## Klebsiella pneumoniae Undecaprenyl-phosphate 4-deoxy-4-formamido-L-arabinose transferase (arnC)

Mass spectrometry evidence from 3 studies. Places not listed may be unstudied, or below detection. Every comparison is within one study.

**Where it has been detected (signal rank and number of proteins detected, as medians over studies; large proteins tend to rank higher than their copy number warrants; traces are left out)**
- cultured cells; no. 550 of 1700 (3 studies, 240 to 1000)

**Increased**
- PaDBS1R1-sensitive Klebsiella pneumoniae grown in LB medium | PaDBS1R1 (5.8 µmol/L) vs untreated, in sensitive strain | 4.2× (n=3)
- PaDBS1R1-resistant Klebsiella pneumoniae grown in LB medium vs PaDBS1R1-sensitive Klebsiella pneumoniae grown in LB medium | resistant vs sensitive strain, both grown with 5.8 µmol/L PaDBS1R1 | 2.7× (n=3)
- cultured Klebsiella pneumoniae multi-drug resistant clinical isolate KC32 cells grown in LB broth | lyophilized vs flash-frozen cell pellets before bead-beating | 1.9× (n=5)